Title: ARP1, Auxin-repressed protein, Vitis vinifera

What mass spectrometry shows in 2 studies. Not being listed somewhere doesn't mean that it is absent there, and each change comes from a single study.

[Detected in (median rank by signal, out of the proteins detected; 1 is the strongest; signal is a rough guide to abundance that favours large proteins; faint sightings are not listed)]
• leaf petiole (Vitis vinifera with Grapevine red blotch virus): rank 410 of 4000 (1 study)
• leaf petiole: rank 440 of 3900 (1 study)
• berry skin (Vitis vinifera with Vitis labrusca): rank 220 of 820 (1 study)
• berry skin (Vitis vinifera with Vitis berlandieri with Vitis riparia): rank 470 of 1000 (1 study)
• berry skin: rank 610 of 1000 (1 study)
• leaf: rank 1800 of 2900 (1 study)
• leaf (Vitis vinifera with Grapevine red blotch virus): rank 2100 of 3000 (1 study)